== Trichomonas vaginalis TVAG_216170 (Uncharacterized protein) ==

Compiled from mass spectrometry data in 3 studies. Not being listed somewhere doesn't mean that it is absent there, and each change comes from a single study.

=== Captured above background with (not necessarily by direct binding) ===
  HA-Porin2 pull-down vs wild-type control pull-down [anti-HA pull-downs from Trichomonas vaginalis T1 cells]: 180x (n=3)
  TvTom40-2-HA pull-down vs wild-type control, crosslinked [anti-HA pull-downs from hydrogenosomes of Trichomonas vaginalis cultured cells]: 5.6x (n=4)
  HA-tagged TVAG_061900 pull-down vs untagged parent strain [anti-HA pull-downs from isolated hydrogenosomes of Trichomonas vaginalis]: 2.9x (n=3)